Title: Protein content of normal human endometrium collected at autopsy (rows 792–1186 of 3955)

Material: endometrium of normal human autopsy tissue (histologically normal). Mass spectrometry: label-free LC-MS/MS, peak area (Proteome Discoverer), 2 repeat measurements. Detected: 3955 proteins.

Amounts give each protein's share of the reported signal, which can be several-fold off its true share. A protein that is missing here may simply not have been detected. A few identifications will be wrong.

Palmitoyl-protein thioesterase ABHD10, mitochondrial (ABHD10): 0.017%; Polymeric immunoglobulin receptor (PIGR): 0.017%; 116 kDa U5 small nuclear ribonucleoprotein component (EFTUD2): 0.017%; Actin-related protein 2/3 complex subunit 1A (ARPC1A): 0.017%; High mobility group protein B2 (HMGB2): 0.017%; Ras-related protein Rap-1b-like protein (RAP1BL): 0.017%; KH domain-containing, RNA-binding, signal transduction-associated protein 1 (KHDRBS1): 0.017%; Adenylate kinase 4, mitochondrial (AK4): 0.017%; Proteasome subunit beta type-6 (PSMB6): 0.017%; Exportin-2 (CSE1L): 0.017%; Dolichyl-diphosphooligosaccharide--protein glycosyltransferase subunit DAD1 (DAD1): 0.017%; Immunoglobulin heavy constant alpha 1 (IGHA1): 0.017%; Protein Dr1 (DR1): 0.017%; Acyl-coenzyme A thioesterase 13 (ACOT13): 0.017%; Lamina-associated polypeptide 2, isoforms beta/gamma (TMPO): 0.017%; Septin-7 (SEPTIN7): 0.017%; Thiosulfate sulfurtransferase (TST): 0.017%; CD109 antigen (CD109): 0.017%; Small ribosomal subunit protein eS4, Y isoform 1 (RPS4Y1): 0.017%; Protein S100-A2 (S100A2): 0.017%; Small ribosomal subunit protein eS17 (RPS17): 0.017%; Aspartate aminotransferase, cytoplasmic (GOT1): 0.017%; Reticulocalbin-1 (RCN1): 0.017%; Mitotic checkpoint protein BUB3 (BUB3): 0.017%; Endoplasmic reticulum aminopeptidase 1 (ERAP1): 0.017%; Protein canopy homolog 3 (CNPY3): 0.017%.
Diablo IAP-binding mitochondrial protein (DIABLO): 0.017%; Potassium-transporting ATPase alpha chain 1 (ATP4A): 0.017%; Calponin-2 (CNN2): 0.017%; RuvB-like 2 (RUVBL2): 0.016%; Elongin-B (ELOB): 0.016%; Y-box-binding protein 1 (YBX1): 0.016%; DnaJ homolog subfamily B member 11 (DNAJB11): 0.016%; Sepiapterin reductase (SPR): 0.016%; Prolyl endopeptidase (PREP): 0.016%; Serine/threonine-protein phosphatase 2A catalytic subunit alpha isoform (PPP2CA): 0.016%; Serine/threonine-protein phosphatase 2A catalytic subunit beta isoform (PPP2CB): 0.016%; Basal cell adhesion molecule (BCAM): 0.016%; Guanine nucleotide-binding protein G(i) subunit alpha-1 (GNAI1): 0.016%; LIM and SH3 domain protein 1 (LASP1): 0.016%; Ester hydrolase C11orf54 (C11orf54): 0.016%; Synaptophysin-like protein 1 (SYPL1): 0.016%; Protein transport protein Sec23A (SEC23A): 0.016%; C-1-tetrahydrofolate synthase, cytoplasmic (MTHFD1): 0.016%; Gigaxonin (GAN): 0.016%; Fatty acid synthase (FASN): 0.016%; Leukocyte surface antigen CD47 (CD47): 0.016%; 26S proteasome regulatory subunit 4 (PSMC1): 0.016%; HLA class II histocompatibility antigen, DP beta 1 chain (HLA-DPB1): 0.016%; Nuclear transport factor 2 (NUTF2): 0.016%; Perilipin-3 (PLIN3): 0.016%; Cellular retinoic acid-binding protein 2 (CRABP2): 0.016%.
Tryptophan--tRNA ligase, cytoplasmic (WARS1): 0.016%; Phosphoenolpyruvate carboxykinase [GTP], mitochondrial (PCK2): 0.016%; Protein ERGIC-53 (LMAN1): 0.016%; RNA-binding protein 39 (RBM39): 0.016%; Sarcoplasmic/endoplasmic reticulum calcium ATPase 2 (ATP2A2): 0.016%; Farnesyl pyrophosphate synthase (FDPS): 0.016%; Prothymosin alpha (PTMA): 0.016%; 4-trimethylaminobutyraldehyde dehydrogenase (ALDH9A1): 0.016%; Prolargin (PRELP): 0.016%; Calcium-regulated heat-stable protein 1 (CARHSP1): 0.016%; Beta-2-glycoprotein 1 (APOH): 0.016%; RNA-binding protein Raly (RALY): 0.016%; Mitochondrial import inner membrane translocase subunit Tim13 (TIMM13): 0.016%; Valine--tRNA ligase (VARS1): 0.016%; Fibrinogen beta chain (FGB): 0.016%; Nidogen-1 (NID1): 0.016%; Guanine nucleotide-binding protein G(o) subunit alpha (GNAO1): 0.016%; Coatomer subunit beta' (COPB2): 0.016%; Band 4.1-like protein 2 (EPB41L2): 0.016%; Dihydrolipoyllysine-residue acetyltransferase component of pyruvate dehydrogenase complex, mitochondrial (DLAT): 0.016%; SWI/SNF complex subunit SMARCC2 (SMARCC2): 0.015%; Lysosome-associated membrane glycoprotein 2 (LAMP2): 0.015%; Glycogenin-1 (GYG1): 0.015%; Spectrin beta chain, non-erythrocytic 1 (SPTBN1): 0.015%; Large ribosomal subunit protein eL24 (RPL24): 0.015%; Non-POU domain-containing octamer-binding protein (NONO): 0.015%.
Lysosomal protective protein (CTSA): 0.015%; Septin-14 (SEPTIN14): 0.015%; Dolichyl-diphosphooligosaccharide--protein glycosyltransferase 48 kDa subunit (DDOST): 0.015%; Nucleolar protein 56 (NOP56): 0.015%; Cathepsin Z (CTSZ): 0.015%; DnaJ homolog subfamily C member 8 (DNAJC8): 0.015%; Electron transfer flavoprotein subunit beta (ETFB): 0.015%; HLA class II histocompatibility antigen, DRB1 beta chain (HLA-DRB1): 0.015%; Splicing factor 3B subunit 1 (SF3B1): 0.015%; 1,4-alpha-glucan-branching enzyme (GBE1): 0.015%; B-cell receptor-associated protein 31 (BCAP31): 0.015%; Heme-binding protein 2 (HEBP2): 0.015%; Annexin A7 (ANXA7): 0.015%; Adenosine 5'-monophosphoramidase HINT2 (HINT2): 0.015%; Mitochondrial import inner membrane translocase subunit Tim8 A (TIMM8A): 0.015%; Protein LYRIC (MTDH): 0.015%; Guanine nucleotide-binding protein G(olf) subunit alpha (GNAL): 0.015%; Bifunctional phosphoribosylaminoimidazole carboxylase/phosphoribosylaminoimidazole succinocarboxamide synthetase (PAICS): 0.015%; Fibrinogen gamma chain (FGG): 0.015%; Methionine--tRNA ligase, cytoplasmic (MARS1): 0.015%; Keratin, type II cytoskeletal 4 (KRT4): 0.015%; Dynamin-3 (DNM3): 0.015%; Guanine nucleotide-binding protein subunit alpha-13 (GNA13): 0.015%; T-complex protein 1 subunit eta (CCT7): 0.015%; HLA class II histocompatibility antigen gamma chain (CD74): 0.015%; 26S proteasome regulatory subunit 8 (PSMC5): 0.015%.
Replication protein A 70 kDa DNA-binding subunit (RPA1): 0.015%; Heat shock protein 105 kDa (HSPH1): 0.015%; Programmed cell death protein 5 (PDCD5): 0.015%; Erlin-1 (ERLIN1): 0.015%; Protoporphyrinogen oxidase (PPOX): 0.015%; Multifunctional protein CAD (CAD): 0.015%; Epithelial cell adhesion molecule (EPCAM): 0.015%; Transformer-2 protein homolog beta (TRA2B): 0.015%; Alpha-centractin (ACTR1A): 0.015%; COP9 signalosome complex subunit 3 (COPS3): 0.015%; 26S proteasome non-ATPase regulatory subunit 5 (PSMD5): 0.015%; Troponin C, skeletal muscle (TNNC2): 0.015%, seen in 1 of 2; Secernin-1 (SCRN1): 0.015%; Prenylcysteine oxidase 1 (PCYOX1): 0.015%; Platelet-activating factor acetylhydrolase IB subunit alpha2 (PAFAH1B2): 0.015%; Sodium/potassium-transporting ATPase subunit beta-3 (ATP1B3): 0.014%; THO complex subunit 4 (ALYREF): 0.014%; Chloride intracellular channel protein 4 (CLIC4): 0.014%; Carbonic anhydrase 1 (CA1): 0.014%; cAMP-dependent protein kinase type II-alpha regulatory subunit (PRKAR2A): 0.014%; Serine--tRNA ligase, cytoplasmic (SARS1): 0.014%; UDP-glucose:glycoprotein glucosyltransferase 1 (UGGT1): 0.014%; Tumor protein D52 (TPD52): 0.014%; Lysine--tRNA ligase (KARS1): 0.014%; Echinoderm microtubule-associated protein-like 4 (EML4): 0.014%; Ras-related protein Rab-5A (RAB5A): 0.014%.
Drebrin-like protein (DBNL): 0.014%; Far upstream element-binding protein 1 (FUBP1): 0.014%; Glycine--tRNA ligase (GARS1): 0.014%; Small ubiquitin-related modifier 5 (SUMO1P1): 0.014%; Adenylate kinase isoenzyme 1 (AK1): 0.014%; Biglycan (BGN): 0.014%; Mitochondrial inner membrane m-AAA protease component AFG3L2 (AFG3L2): 0.014%; cAMP-dependent protein kinase type I-alpha regulatory subunit (PRKAR1A): 0.014%; Fructose-1,6-bisphosphatase 1 (FBP1): 0.014%; Ragulator complex protein LAMTOR3 (LAMTOR3): 0.014%; Mannosyl-oligosaccharide glucosidase (MOGS): 0.014%; Talin-2 (TLN2): 0.014%; Alanine--tRNA ligase, cytoplasmic (AARS1): 0.014%; c-Myc-binding protein (MYCBP): 0.014%; ATP-dependent RNA helicase DDX24 (DDX24): 0.014%; Eukaryotic translation initiation factor 3 subunit C (EIF3C): 0.014%; Coatomer subunit gamma-1 (COPG1): 0.014%; Galactose mutarotase (GALM): 0.014%; NAD-dependent malic enzyme, mitochondrial (ME2): 0.014%; Eukaryotic translation initiation factor 3 subunit A (EIF3A): 0.014%; sn-1-specific diacylglycerol lipase ABHD11 (ABHD11): 0.014%; SWI/SNF complex subunit SMARCC1 (SMARCC1): 0.014%; Sorting nexin-6 (SNX6): 0.014%; Serine/threonine-protein kinase OSR1 (OXSR1): 0.014%; Protein S100-A16 (S100A16): 0.014%; Serine hydroxymethyltransferase, cytosolic (SHMT1): 0.014%.
Aldo-keto reductase family 1 member C3 (AKR1C3): 0.014%; U1 small nuclear ribonucleoprotein 70 kDa (SNRNP70): 0.014%; Transcription elongation factor A protein 1 (TCEA1): 0.014%; Phenylalanine--tRNA ligase beta subunit (FARSB): 0.013%; Catechol O-methyltransferase (COMT): 0.013%; Glucosamine-6-phosphate deaminase 2 (GNPDA2): 0.013%; NHP2-like protein 1 (SNU13): 0.013%; Spondin-1 (SPON1): 0.013%; Guanine nucleotide-binding protein subunit beta-4 (GNB4): 0.013%; RNA-splicing ligase RtcB homolog (RTCB): 0.013%; Arginine--tRNA ligase, cytoplasmic (RARS1): 0.013%; Calcyclin-binding protein (CACYBP): 0.013%; N-acetylneuraminate-9-phosphate synthase (NANS): 0.013%; Destrin (DSTN): 0.013%; Coatomer subunit alpha (COPA): 0.013%; Aldehyde dehydrogenase, dimeric NADP-preferring (ALDH3A1): 0.013%; Aldehyde dehydrogenase family 3 member B1 (ALDH3B1): 0.013%; PHD finger-like domain-containing protein 5A (PHF5A): 0.013%; CYFIP-related Rac1 interactor B (CYRIB): 0.013%; Isochorismatase domain-containing protein 2 (ISOC2): 0.013%; 26S proteasome non-ATPase regulatory subunit 7 (PSMD7): 0.013%; Ras-related protein Rab-5B (RAB5B): 0.013%; Transforming growth factor beta-1-induced transcript 1 protein (TGFB1I1): 0.013%; Four and a half LIM domains protein 2 (FHL2): 0.013%; Bifunctional 3'-phosphoadenosine 5'-phosphosulfate synthase 1 (PAPSS1): 0.013%; BRO1 domain-containing protein BROX (BROX): 0.013%.
V-type proton ATPase subunit B, brain isoform (ATP6V1B2): 0.013%; Cytoskeleton-associated protein 4 (CKAP4): 0.013%; Cyclin-dependent kinase inhibitor 2A (CDKN2A): 0.013%; Proteasome subunit beta type-5 (PSMB5): 0.013%; Exportin-1 (XPO1): 0.013%; Phenylalanine--tRNA ligase alpha subunit (FARSA): 0.013%; Cleavage and polyadenylation specificity factor subunit 6 (CPSF6): 0.013%; Translin (TSN): 0.013%; U2 small nuclear ribonucleoprotein A' (SNRPA1): 0.013%; Carnitine O-palmitoyltransferase 2, mitochondrial (CPT2): 0.013%; Aminoacyl tRNA synthase complex-interacting multifunctional protein 2 (AIMP2): 0.013%; Glutathione S-transferase Mu 2 (GSTM2): 0.013%; EH domain-containing protein 1 (EHD1): 0.013%; Plasma membrane calcium-transporting ATPase 4 (ATP2B4): 0.013%; DnaJ homolog subfamily B member 1 (DNAJB1): 0.013%; Acyl-coenzyme A thioesterase 9, mitochondrial (ACOT9): 0.013%; Tumor protein D54 (TPD52L2): 0.013%; Cytoplasmic dynein 1 intermediate chain 2 (DYNC1I2): 0.013%; Junction plakoglobin (JUP): 0.013%; Propionyl-CoA carboxylase alpha chain, mitochondrial (PCCA): 0.013%; Citramalyl-CoA lyase, mitochondrial (CLYBL): 0.013%; Leucine-rich repeat-containing protein 47 (LRRC47): 0.013%; SUMO-activating enzyme subunit 2 (UBA2): 0.013%; Small ribosomal subunit protein eS10 (RPS10): 0.013%; Flotillin-1 (FLOT1): 0.012%; Protein PML (PML): 0.012%.
Apoptosis regulator BAX (BAX): 0.012%; Ras-related protein Rab-5C (RAB5C): 0.012%; Pyruvate dehydrogenase E1 component subunit beta, mitochondrial (PDHB): 0.012%; Erlin-2 (ERLIN2): 0.012%; Carboxypeptidase Q (CPQ): 0.012%; V-type proton ATPase catalytic subunit A (ATP6V1A): 0.012%; ATPase family gene 2 protein homolog A (AFG2A): 0.012%; Rab GTPase-binding effector protein 1 (RABEP1): 0.012%; Acyl-CoA-binding protein (DBI): 0.012%; Splicing factor 3B subunit 4 (SF3B4): 0.012%; Rho-related GTP-binding protein RhoG (RHOG): 0.012%; 26S proteasome non-ATPase regulatory subunit 1 (PSMD1): 0.012%; Lysosome-associated membrane glycoprotein 1 (LAMP1): 0.012%; Complement C4-B (C4B): 0.012%; ADP-sugar pyrophosphatase (NUDT5): 0.012%; Tyrosine--tRNA ligase, cytoplasmic (YARS1): 0.012%; Cytochrome c oxidase subunit 5A, mitochondrial (COX5A): 0.012%; Cytochrome c oxidase assembly factor 6 homolog (COA6): 0.012%; HLA class II histocompatibility antigen, DQ alpha 2 chain (HLA-DQA2): 0.012%; Eukaryotic translation initiation factor 3 subunit K (EIF3K): 0.012%; Osteoclast-stimulating factor 1 (OSTF1): 0.012%; Replication protein A 32 kDa subunit (RPA2): 0.012%; Serine/arginine-rich splicing factor 11 (SRSF11): 0.012%; Alkaline phosphatase, tissue-nonspecific isozyme (ALPL): 0.012%; Acyl-protein thioesterase 1 (LYPLA1): 0.012%; Large ribosomal subunit protein uL16 (RPL10): 0.012%.
Reticulon-4 (RTN4): 0.012%; Pyridoxine-5'-phosphate oxidase (PNPO): 0.012%; 3'(2'),5'-bisphosphate nucleotidase 1 (BPNT1): 0.012%; Purine nucleoside phosphorylase (PNP): 0.012%; Kinesin-1 heavy chain (KIF5B): 0.012%; 26S proteasome regulatory subunit 10B (PSMC6): 0.012%; 26S proteasome regulatory subunit 6B (PSMC4): 0.012%; Complement C4-A (C4A): 0.012%; Methylcrotonoyl-CoA carboxylase subunit alpha, mitochondrial (MCCC1): 0.012%; Echinoderm microtubule-associated protein-like 2 (EML2): 0.012%; Serine-threonine kinase receptor-associated protein (STRAP): 0.012%; Ribosyldihydronicotinamide dehydrogenase [quinone] (NQO2): 0.012%; T-box brain protein 1 (TBR1): 0.012%, seen in 1 of 2; Proteasome subunit beta type-8 (PSMB8): 0.012%; Xaa-Pro aminopeptidase 3 (XPNPEP3): 0.012%; Pre-mRNA-processing-splicing factor 8 (PRPF8): 0.012%; Eukaryotic translation initiation factor 3 subunit B (EIF3B): 0.012%; Catenin alpha-2 (CTNNA2): 0.012%; Kinesin heavy chain isoform 5A (KIF5A): 0.012%; Kinesin heavy chain isoform 5C (KIF5C): 0.012%; m7GpppX diphosphatase (DCPS): 0.012%; Cytochrome c oxidase subunit 7C, mitochondrial (COX7C): 0.012%, seen in 1 of 2; NEDD8-conjugating enzyme Ubc12 (UBE2M): 0.012%; Dihydropteridine reductase (QDPR): 0.012%; AP-2 complex subunit beta (AP2B1): 0.012%; Tubulin-folding cofactor B (TBCB): 0.012%.
E3 ubiquitin-protein ligase HUWE1 (HUWE1): 0.012%; Heat shock protein beta-6 (HSPB6): 0.012%; Neurolysin, mitochondrial (NLN): 0.012%; Ubiquinone biosynthesis protein COQ9, mitochondrial (COQ9): 0.012%; T-complex protein 1 subunit epsilon (CCT5): 0.012%; Phosphatidylinositol 5-phosphate 4-kinase type-2 alpha (PIP4K2A): 0.011%; 2-oxoisovalerate dehydrogenase subunit beta, mitochondrial (BCKDHB): 0.011%; Epiplakin (EPPK1): 0.011%; RNA 2'-O-methyltransferase FBLL1 (FBLL1): 0.011%; Signal transducer and activator of transcription 1-alpha/beta (STAT1): 0.011%; DNA topoisomerase 2-beta (TOP2B): 0.011%; Transcription factor BTF3 (BTF3): 0.011%; GDH/6PGL endoplasmic bifunctional protein (H6PD): 0.011%; Protein FAM98B (FAM98B): 0.011%; ATP-dependent RNA helicase DDX3Y (DDX3Y): 0.011%; Polyadenylate-binding protein 1-like 2 (PABPC1L2A): 0.011%; AP-1 complex subunit beta-1 (AP1B1): 0.011%; Coatomer subunit epsilon (COPE): 0.011%; Beta-centractin (ACTR1B): 0.011%; Coatomer subunit beta (COPB1): 0.011%; Lamin-B2 (LMNB2): 0.011%; DCC-interacting protein 13-alpha (APPL1): 0.011%; Phosphoglycerate kinase 2 (PGK2): 0.011%; ATP-dependent 6-phosphofructokinase, muscle type (PFKM): 0.011%; SUMO-conjugating enzyme UBC9 (UBE2I): 0.011%; Splicing factor 3A subunit 1 (SF3A1): 0.011%.
26S proteasome regulatory subunit 7 (PSMC2): 0.011%; Podocalyxin (PODXL): 0.011%; cAMP-dependent protein kinase catalytic subunit alpha (PRKACA): 0.011%; Neurocalcin-delta (NCALD): 0.011%; Tyrosine-protein phosphatase non-receptor type 23 (PTPN23): 0.011%; Dynein light chain 1, cytoplasmic (DYNLL1): 0.011%; Inactive tyrosine-protein kinase 7 (PTK7): 0.011%; Guanine nucleotide-binding protein G(s) subunit alpha isoforms XLas (GNAS): 0.011%; Vesicle-trafficking protein SEC22b (SEC22B): 0.011%; Complex I assembly factor ACAD9, mitochondrial (ACAD9): 0.011%; Inosine triphosphate pyrophosphatase (ITPA): 0.011%; Ornithine aminotransferase, mitochondrial (OAT): 0.011%; Proteasome inhibitor PI31 subunit (PSMF1): 0.011%; S-adenosylmethionine synthase isoform type-1 (MAT1A): 0.011%, seen in 1 of 2; Cytochrome c oxidase subunit 5B, mitochondrial (COX5B): 0.011%; 5-hydroxymethyl-dUMP N-hydrolase (DNPH1): 0.011%; Acetyl-CoA acetyltransferase, cytosolic (ACAT2): 0.011%; Pre-mRNA-splicing factor SPF27 (BCAS2): 0.011%; Vesicle-associated membrane protein-associated protein A (VAPA): 0.011%; Fibrocystin-L (PKHD1L1): 0.011%; Coatomer subunit delta (ARCN1): 0.011%; Peptidyl-prolyl cis-trans isomerase C (PPIC): 0.011%; Mitochondrial import inner membrane translocase subunit TIM44 (TIMM44): 0.011%; Small nuclear ribonucleoprotein Sm D2 (SNRPD2): 0.011%; Large ribosomal subunit protein eL28 (RPL28): 0.011%; Thioredoxin domain-containing protein 12 (TXNDC12): 0.011%.
Kynurenine--oxoglutarate transaminase 3 (KYAT3): 0.011%; GDP-fucose protein O-fucosyltransferase 1 (POFUT1): 0.011%; Profilin-2 (PFN2): 0.011%; General vesicular transport factor p115 (USO1): 0.011%; Mucin-16 (MUC16): 0.011%; Signal recognition particle 14 kDa protein (SRP14): 0.011%; Charged multivesicular body protein 5 (CHMP5): 0.011%; ATP-dependent 6-phosphofructokinase, platelet type (PFKP): 0.011%; Inositol monophosphatase 1 (IMPA1): 0.011%; Septin-8 (SEPTIN8): 0.011%; Tripeptidyl-peptidase 1 (TPP1): 0.011%; Hexokinase-1 (HK1): 0.011%; Hypoxanthine-guanine phosphoribosyltransferase (HPRT1): 0.01%; BTB/POZ domain-containing protein KCTD12 (KCTD12): 0.01%; Thrombospondin-1 (THBS1): 0.01%; Ubiquitin-conjugating enzyme E2 N (UBE2N): 0.01%; Cytochrome c oxidase subunit NDUFA4 (NDUFA4): 0.01%; Protein FMC1 homolog (FMC1): 0.01%; Large ribosomal subunit protein eL36 (RPL36): 0.01%; Guanine nucleotide-binding protein G(t) subunit alpha-2 (GNAT2): 0.01%; Complement factor B (CFB): 0.01%; Double-stranded RNA-specific adenosine deaminase (ADAR): 0.01%; Cytochrome b5 (CYB5A): 0.01%; HLA class I histocompatibility antigen, B alpha chain (HLA-B): 0.01%; Small ribosomal subunit protein eS26 (RPS26): 0.01%; Succinate-semialdehyde dehydrogenase, mitochondrial (ALDH5A1): 0.01%.
Probable ATP-dependent RNA helicase DDX6 (DDX6): 0.01%; Mitochondrial proton/calcium exchanger protein (LETM1): 0.01%; Proteasome subunit alpha type-3 (PSMA3): 0.01%; FACT complex subunit SPT16 (SUPT16H): 0.01%; Putative protein-lysine deacylase ABHD14B (ABHD14B): 0.01%; Glycine amidinotransferase, mitochondrial (GATM): 0.01%; NEDD8-activating enzyme E1 catalytic subunit (UBA3): 0.01%; NSFL1 cofactor p47 (NSFL1C): 0.01%; Mitogen-activated protein kinase 1 (MAPK1): 0.01%; Lipoamide acyltransferase component of branched-chain alpha-keto acid dehydrogenase complex, mitochondrial (DBT): 0.01%; Calponin-3 (CNN3): 0.01%; Phosphoglucomutase-like protein 5 (PGM5): 0.01%; Integrin beta-1 (ITGB1): 0.01%; Thioredoxin reductase 1, cytoplasmic (TXNRD1): 0.01%; 2-hydroxyacyl-CoA lyase 2 (ILVBL): 0.01%; Protein transport protein Sec31A (SEC31A): 0.01%; Malectin (MLEC): 0.01%; Keratin, type I cytoskeletal 15 (KRT15): 0.01%; ATP synthase F(1) complex subunit delta, mitochondrial (ATP5F1D): 0.01%; U5 small nuclear ribonucleoprotein 200 kDa helicase (SNRNP200): 0.01%; Small nuclear ribonucleoprotein-associated proteins B and B' (SNRPB): 0.01%; Basement membrane-specific heparan sulfate proteoglycan core protein (HSPG2): 0.01%; HLA class II histocompatibility antigen, DR alpha chain (HLA-DRA): 0.01%; RNA-binding protein EWS (EWSR1): 0.01%; Neuron-specific calcium-binding protein hippocalcin (HPCA): 0.01%; Isoamyl acetate-hydrolyzing esterase 1 homolog (IAH1): 0.01%.
Immunoglobulin lambda constant 7 (IGLC7): 0.01%; UDP-glucose 6-dehydrogenase (UGDH): 0.01%; Keratin, type I cytoskeletal 17 (KRT17): 0.01%; ATP-citrate synthase (ACLY): 0.0099%; Glutamine--tRNA ligase (QARS1): 0.0099%; NAD(P) transhydrogenase, mitochondrial (NNT): 0.0099%; Lambda-crystallin homolog (CRYL1): 0.0099%; UMP-CMP kinase (CMPK1): 0.0099%; Barrier-to-autointegration factor (BANF1): 0.0099%; Nucleobindin-1 (NUCB1): 0.0099%; Methylmalonyl-CoA mutase, mitochondrial (MMUT): 0.0098%; Copine-3 (CPNE3): 0.0098%; tRNA methyltransferase 10 homolog C (TRMT10C): 0.0098%; UPF0598 protein C8orf82 (C8orf82): 0.0098%; COP9 signalosome complex subunit 6 (COPS6): 0.0098%; 26S proteasome non-ATPase regulatory subunit 12 (PSMD12): 0.0098%; tRNA-dihydrouridine(16/17) synthase [NAD(P)(+)]-like (DUS1L): 0.0098%, seen in 1 of 2; Large ribosomal subunit protein uL22 (RPL17): 0.0097%; Mitochondrial import receptor subunit TOM34 (TOMM34): 0.0097%; Lymphocyte-specific protein 1 (LSP1): 0.0096%; Flotillin-2 (FLOT2): 0.0096%; Succinate dehydrogenase [ubiquinone] flavoprotein subunit, mitochondrial (SDHA): 0.0096%; Armadillo repeat-containing protein 1 (ARMC1): 0.0096%; Cell cycle and apoptosis regulator protein 2 (CCAR2): 0.0096%; Lactotransferrin (LTF): 0.0096%; Desmoplakin (DSP): 0.0096%.
Syntaxin-binding protein 2 (STXBP2): 0.0096%; tRNA N6-adenosine threonylcarbamoyltransferase (OSGEP): 0.0096%; Unconventional myosin-VI (MYO6): 0.0095%; 3-mercaptopyruvate sulfurtransferase (MPST): 0.0095%; Periostin (POSTN): 0.0095%.